== Protein composition of wild-type mouse spleen (C57BL/6N) (rows 1–201 of 6055) ==

Whole spleens from wild-type C57BL/6N mice were ground, digested and measured by isobaric-tag mass spectrometry. The animals were the normal controls for a transgenic line with a modest extra dose of mitochondrial transcription factor A (TFAM). The spleen filters red blood cells and holds large numbers of lymphocytes.

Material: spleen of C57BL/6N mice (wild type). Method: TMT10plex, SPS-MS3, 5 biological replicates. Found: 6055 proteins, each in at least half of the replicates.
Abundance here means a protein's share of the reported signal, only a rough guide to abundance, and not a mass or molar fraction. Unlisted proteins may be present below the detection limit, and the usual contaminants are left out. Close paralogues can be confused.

Hba (Hemoglobin subunit alpha) [P01942]; 45000 ppm
Hbb-bs (Beta-globin) [A8DUK4]; 41000 ppm
H3c2 (Histone H3.2) [P84228]; 14000 ppm
Myh9 (Myosin-9) [Q8VDD5]; 13000 ppm
H4c1 (Histone H4) [P62806]; 9900 ppm
H2bc12 (Histone H2B type 1-K) [Q8CGP1]; 8900 ppm
H1-4 (Histone H1.4) [P43274]; 6900 ppm
Tln1 (Talin-1) [P26039]; 6700 ppm
Hspa8 (Heat shock cognate 71 kDa protein) [P63017]; 6300 ppm
Flna (Filamin-A) [Q8BTM8]; 5300 ppm
Ahnak (AHNAK nucleoprotein) [E9Q616]; 5000 ppm
Lmnb1 (Lamin-B1) [P14733]; 4300 ppm
Alb (Albumin) [P07724]; 4300 ppm
Msn (Moesin) [P26041]; 4200 ppm
Hspd1 (60 kDa heat shock protein, mitochondrial) [P63038]; 3900 ppm
Myh11 (Myosin-11) [E9QPE7]; 3800 ppm
Cfl1 (Cofilin-1) [P18760]; 3100 ppm
Gapdh (Glyceraldehyde-3-phosphate dehydrogenase) [P16858]; 2900 ppm
Plec (Plectin) [Q9QXS1]; 2800 ppm
Taldo1 (Transaldolase) [Q93092]; 2800 ppm
Hsp90b1 (Endoplasmin) [P08113]; 2700 ppm
Vcl (Vinculin) [Q64727]; 2600 ppm
Vim (Vimentin) [P20152]; 2600 ppm
Septin7 (Septin-7) [O55131]; 2600 ppm
Nme2 (Nucleoside diphosphate kinase B) [Q01768]; 2500 ppm
Rrbp1 (Ribosome-binding protein 1) [Q99PL5]; 2400 ppm
Hmgb2 (High mobility group protein B2) [P30681]; 2300 ppm
H1-5 (Histone H1.5) [P43276]; 2300 ppm
Ppia (Peptidyl-prolyl cis-trans isomerase A) [P17742]; 2300 ppm
Hspa5 (Endoplasmic reticulum chaperone BiP) [P20029]; 2300 ppm
Sptb (Spectrin beta chain) [Q3UGX2]; 2300 ppm
Pdia4 (Protein disulfide-isomerase A4) [P08003]; 2300 ppm
Anxa6 (Annexin) [F8WIT2]; 2300 ppm
Pdia3 (Protein disulfide-isomerase A3) [P27773]; 2300 ppm
Eef1a1 (Elongation factor 1-alpha 1) [P10126]; 2200 ppm
Des (Desmin) [P31001]; 2200 ppm
S100a9 (Protein S100-A9) [P31725]; 2200 ppm
Hsp90ab1 (Heat shock protein HSP 90-beta) [P11499]; 2100 ppm
Eno1 (Alpha-enolase) [P17182]; 2100 ppm
Hnrnpa3 (Heterogeneous nuclear ribonucleoprotein A3) [Q8BG05]; 2100 ppm
Eef2 (Elongation factor 2) [P58252]; 2100 ppm
Fth1 (Ferritin heavy chain) [P09528]; 2000 ppm
Spta1 (Spectrin alpha chain, erythrocytic 1) [P08032]; 2000 ppm
Hnrnpm (Heterogeneous nuclear ribonucleoprotein M) [Q9D0E1]; 2000 ppm
Lcp1 (Plastin-2) [Q61233]; 2000 ppm
Sptan1 (Spectrin alpha chain, non-erythrocytic 1) [A3KGU9]; 2000 ppm
P4hb (Protein disulfide-isomerase) [P09103]; 1900 ppm
Ezr (Ezrin) [P26040]; 1900 ppm
Ywhaz (14-3-3 protein zeta/delta) [P63101]; 1900 ppm
Ncl (Nucleolin) [P09405]; 1800 ppm
Sptbn1 (Spectrin beta chain, non-erythrocytic 1) [Q62261]; 1800 ppm
Actn4 (Actinin alpha 4) [A0A1L1SV25]; 1800 ppm
Numa1 (Nuclear mitotic apparatus protein 1) [E9Q7G0]; 1800 ppm
Tkt (Transketolase) [P40142]; 1800 ppm
Col6a1 (Collagen alpha-1(VI) chain) [Q04857]; 1800 ppm
Anp32a (Acidic leucine-rich nuclear phosphoprotein 32 family member A) [O35381]; 1700 ppm
Vcp (Transitional endoplasmic reticulum ATPase) [Q01853]; 1700 ppm
Pabpc1 (Polyadenylate-binding protein 1) [P29341]; 1700 ppm
Atp5f1b (ATP synthase F(1) complex catalytic subunit beta, mitochondrial) [P56480]; 1700 ppm
Tpm3 (Tropomyosin 3, gamma) [E9Q5J9]; 1700 ppm
Myl6 (Myosin light polypeptide 6) [Q60605]; 1700 ppm
Rpl10a (Large ribosomal subunit protein uL1) [P53026]; 1700 ppm
Apoa1 (Apolipoprotein A-I) [Q00623]; 1700 ppm
Col6a3 (Collagen alpha-3(VI) chain) [E9PWQ3]; 1600 ppm
Rpl5 (Large ribosomal subunit protein uL18) [P47962]; 1600 ppm
Hcls1 (Hematopoietic lineage cell-specific protein) [P49710]; 1600 ppm
Ptpn6 (Tyrosine-protein phosphatase non-receptor type 6) [P29351]; 1600 ppm
Cap1 (Adenylyl cyclase-associated protein 1) [P40124]; 1600 ppm
Pkm (Pyruvate kinase PKM) [P52480]; 1600 ppm
Hmgb1 (High mobility group protein B1) [P63158]; 1500 ppm
Pfn1 (Profilin-1) [P62962]; 1500 ppm
Ftl1 (Ferritin light chain 1) [P29391]; 1500 ppm
Prdx1 (Peroxiredoxin-1) [P35700]; 1500 ppm
Sfpq (Splicing factor, proline- and glutamine-rich) [Q8VIJ6]; 1500 ppm
Stip1 (Stress-induced-phosphoprotein 1) [Q60864]; 1500 ppm
Rps3a (Small ribosomal subunit protein eS1) [P97351]; 1500 ppm
Actb (Actin, cytoplasmic 1) [P60710]; 1500 ppm
Tubb4b (Tubulin beta-4B chain) [P68372]; 1500 ppm
H2bc4/H2bc9/H2bc18/… (Histone H2B type 1-C/E/G) [Q6ZWY9]; 1400 ppm
Hnrnpu (Heterogeneous nuclear ribonucleoprotein U) [Q8VEK3]; 1400 ppm
Hp1bp3 (Heterochromatin protein 1-binding protein 3) [Q3TEA8]; 1400 ppm
Hspa9 (Stress-70 protein, mitochondrial) [P38647]; 1400 ppm
Tpr (Nucleoprotein TPR) [F6ZDS4]; 1400 ppm
Mdh1 (Malate dehydrogenase, cytoplasmic) [P14152]; 1400 ppm
Rpl7a (Large ribosomal subunit protein eL8) [P12970]; 1400 ppm
Aldoa (Fructose-bisphosphate aldolase A) [P05064]; 1300 ppm
Tpi1 (Triosephosphate isomerase) [P17751]; 1300 ppm
Calr (Calreticulin) [P14211]; 1300 ppm
Hspg2 (Basement membrane-specific heparan sulfate proteoglycan core protein) [Q05793]; 1300 ppm
Pgk1 (Phosphoglycerate kinase 1) [P09411]; 1300 ppm
Glud1 (Glutamate dehydrogenase 1, mitochondrial) [P26443]; 1300 ppm
Nono (Non-POU domain-containing octamer-binding protein) [Q99K48]; 1300 ppm
Ddx5 (Probable ATP-dependent RNA helicase DDX5) [Q61656]; 1300 ppm
Lmna (Prelamin-A/C) [P48678]; 1300 ppm
Hnrnpa2b1 (Heterogeneous nuclear ribonucleoproteins A2/B1) [O88569]; 1300 ppm
Rpl7 (Large ribosomal subunit protein uL30) [P14148]; 1300 ppm
Mki67 (Proliferation marker protein Ki-67) [E9PVX6]; 1300 ppm
Tmsb10 (Thymosin beta-10) [Q6ZWY8]; 1300 ppm
Rps16 (Small ribosomal subunit protein uS9) [P14131]; 1300 ppm
Actn1 (F-actin cross-linking protein) [A1BN54]; 1200 ppm
Thbs1 (Thrombospondin-1) [P35441]; 1200 ppm
Hnrnpk (Heterogeneous nuclear ribonucleoprotein K) [P61979]; 1200 ppm
Eif3a (Eukaryotic translation initiation factor 3 subunit A) [P23116]; 1200 ppm
Iqgap1 (Ras GTPase-activating-like protein IQGAP1) [Q9JKF1]; 1200 ppm
Rpl4 (Large ribosomal subunit protein uL4) [Q9D8E6]; 1200 ppm
Macf1 (Microtubule-actin cross-linking factor 1, isoforms 1/2/3/4) [Q9QXZ0]; 1100 ppm
Anxa2 (Annexin A2) [P07356]; 1100 ppm
Uba1 (Ubiquitin-like modifier-activating enzyme 1) [Q02053]; 1100 ppm
Rpl17 (Large ribosomal subunit protein uL22) [Q9CPR4]; 1100 ppm
Arpc4 (Actin-related protein 2/3 complex subunit 4) [P59999]; 1100 ppm
C3 (Complement C3) [P01027]; 1100 ppm
Gm20425 [E9Q035]; 1100 ppm
Hspe1 (10 kDa heat shock protein, mitochondrial) [Q64433]; 1100 ppm
Npm1 (Nucleophosmin) [Q61937]; 1100 ppm
Gpi (Glucose-6-phosphate isomerase) [P06745]; 1100 ppm
Rpl23a (Large ribosomal subunit protein uL23) [P62751]; 1000 ppm
Khsrp (Far upstream element-binding protein 2) [Q3U0V1]; 1000 ppm
Gdi2 (Rab GDP dissociation inhibitor beta) [Q61598]; 1000 ppm
Anxa1 (Annexin A1) [P10107]; 1000 ppm
Rps7 (Small ribosomal subunit protein eS7) [P62082]; 1000 ppm
Rpl28 (Large ribosomal subunit protein eL28) [P41105]; 1000 ppm
Capzb (F-actin-capping protein subunit beta) [A2AMW0]; 1000 ppm
Asah1 (Acid ceramidase) [Q9WV54]; 990 ppm
Rpl3 (Large ribosomal subunit protein uL3) [P27659]; 990 ppm
Fgb (Fibrinogen beta chain) [Q8K0E8]; 990 ppm
Fbl (rRNA 2'-O-methyltransferase fibrillarin) [P35550]; 990 ppm
H2ax (Histone H2AX) [P27661]; 980 ppm
Hspa4 (Heat shock 70 kDa protein 4) [Q61316]; 980 ppm
Tagln2 (Transgelin-2) [Q9WVA4]; 980 ppm
Smc1a (Structural maintenance of chromosomes protein 1A) [Q9CU62]; 980 ppm
Hsp90aa1 (Heat shock protein HSP 90-alpha) [P07901]; 970 ppm
Mylk (Myosin light chain kinase, smooth muscle) [Q6PDN3]; 960 ppm
Pzp (Pregnancy zone protein) [Q61838]; 950 ppm
Tpm4 (Tropomyosin alpha-4 chain) [Q6IRU2]; 940 ppm
Col6a2 (Collagen alpha-2(VI) chain) [Q02788]; 930 ppm
Dync1h1 (Cytoplasmic dynein 1 heavy chain 1) [Q9JHU4]; 920 ppm
Smc3 (Structural maintenance of chromosomes protein 3) [Q9CW03]; 910 ppm
Ank1 (Ankyrin-1) [Q02357]; 910 ppm
Rpl22 (Large ribosomal subunit protein eL22) [P67984]; 910 ppm
Samhd1 (Deoxynucleoside triphosphate triphosphohydrolase SAMHD1) [Q60710]; 900 ppm
Parp1 (Poly [ADP-ribose] polymerase 1) [P11103]; 900 ppm
Il16 (Pro-interleukin-16) [O54824]; 890 ppm
Anxa5 (Annexin A5) [P48036]; 890 ppm
Hdlbp (Vigilin) [Q8VDJ3]; 890 ppm
Eprs1 (Bifunctional glutamate/proline--tRNA ligase) [Q8CGC7]; 890 ppm
Sp100 (Nuclear autoantigen Sp-100) [O35892]; 890 ppm
Ehd1 (EH domain-containing protein 1) [Q9WVK4]; 880 ppm
Pak2 (Serine/threonine-protein kinase PAK 2) [Q8CIN4]; 880 ppm
Rpl6 (Large ribosomal subunit protein eL6) [P47911]; 880 ppm
Cndp2 (Cytosolic non-specific dipeptidase) [Q9D1A2]; 880 ppm
Eif5a/Eif5a2 (Eukaryotic translation initiation factor 5A-1) [P63242]; 880 ppm
Serpinb1a (Leukocyte elastase inhibitor A) [Q9D154]; 880 ppm
Sf3b2 (Splicing factor 3B subunit 2) [Q3UJB0]; 870 ppm
Akr1b1 (Aldo-keto reductase family 1 member B1) [P45376]; 860 ppm
Cct3 (T-complex protein 1 subunit gamma) [P80318]; 860 ppm
Rps14 (Small ribosomal subunit protein uS11) [P62264]; 860 ppm
Pdcd6ip (Programmed cell death 6-interacting protein) [Q9WU78]; 860 ppm
Ssb (Lupus La protein homolog) [P32067]; 860 ppm
Macroh2a1 (Core histone macro-H2A.1) [Q9QZQ8]; 860 ppm
Ywhag (14-3-3 protein gamma) [P61982]; 860 ppm
Wdr1 (WD repeat-containing protein 1) [O88342]; 850 ppm
Lsp1 (Lymphocyte specific 1) [A2A6J7]; 850 ppm
Ptprc (Receptor-type tyrosine-protein phosphatase C) [P06800]; 850 ppm
Hint1 (Adenosine 5'-monophosphoramidase HINT1) [P70349]; 850 ppm
Rps3 (Small ribosomal subunit protein uS3) [P62908]; 850 ppm
Hyou1 (Hypoxia up-regulated protein 1) [Q9JKR6]; 850 ppm
Tpm2 (Tropomyosin 2, beta) [A2AIM4]; 840 ppm
Coro1a (Coronin-1A) [O89053]; 830 ppm
Vdac1 (Non-selective voltage-gated ion channel VDAC1) [Q60932]; 820 ppm
Eif1ax (Eukaryotic translation initiation factor 1A, X-chromosomal) [Q8BMJ3]; 820 ppm
Ckb (Creatine kinase B-type) [Q04447]; 820 ppm
Cct2 (T-complex protein 1 subunit beta) [P80314]; 820 ppm
Cct8 (T-complex protein 1 subunit theta) [P42932]; 820 ppm
Rpl24 (Large ribosomal subunit protein eL24) [Q8BP67]; 820 ppm
Rpl26 (Large ribosomal subunit protein uL24) [P61255]; 810 ppm
Tcof1 (Treacle protein) [O08784]; 810 ppm
Psma1 (Proteasome subunit alpha type-1) [Q9R1P4]; 810 ppm
Kif5b (Kinesin-1 heavy chain) [Q61768]; 810 ppm
Rps6 (Small ribosomal subunit protein eS6) [P62754]; 800 ppm
Septin9 (Septin-9) [Q80UG5]; 800 ppm
Rps18 (Small ribosomal subunit protein uS13) [P62270]; 800 ppm
Bin2 (Bridging integrator 2) [D3Z6Q9]; 800 ppm
Cald1 (Caldesmon 1) [E9QA15]; 790 ppm
Ctsd (Cathepsin D) [P18242]; 790 ppm
Hnrnpa0 (Heterogeneous nuclear ribonucleoprotein A0) [Q9CX86]; 790 ppm
Lta4h (Leukotriene A-4 hydrolase) [P24527]; 790 ppm
H1-2 (Histone H1.2) [P15864]; 790 ppm
Ppib (Peptidyl-prolyl cis-trans isomerase B) [P24369]; 790 ppm
Dbnl (Drebrin-like protein) [Q62418]; 780 ppm
Ddx21 (Nucleolar RNA helicase 2) [Q9JIK5]; 780 ppm
Lasp1 (LIM and SH3 domain protein 1) [Q61792]; 780 ppm
Calm3/Calm2/Calm1 (Calmodulin-3) [P0DP28]; 780 ppm
Cct5 (T-complex protein 1 subunit epsilon) [P80316]; 780 ppm
Pgd (6-phosphogluconate dehydrogenase, decarboxylating) [Q9DCD0]; 770 ppm
Rhoa (Transforming protein RhoA) [Q9QUI0]; 770 ppm
Park7 (Parkinson disease protein 7 homolog) [Q99LX0]; 770 ppm
Cltc (Clathrin heavy chain 1) [Q68FD5]; 760 ppm
Syncrip (Heterogeneous nuclear ribonucleoprotein Q) [Q7TMK9]; 750 ppm
H1-0 (Histone H1.0) [P10922]; 750 ppm
Ptbp1 (Polypyrimidine tract-binding protein 1) [P17225]; 740 ppm
Acin1 (Apoptotic chromatin condensation inducer in the nucleus) [Q9JIX8]; 740 ppm

Hemoglobin chains and erythrocyte spectrins are prominent because the red pulp is full of red blood cells. Histones and HMGB2 reflect the densely packed nuclei of lymphocytes. Non-muscle myosin, talin, filamin and moesin point to blood-cell cytoskeleton, while smooth-muscle myosin and desmin probably come from the capsule and vessel walls.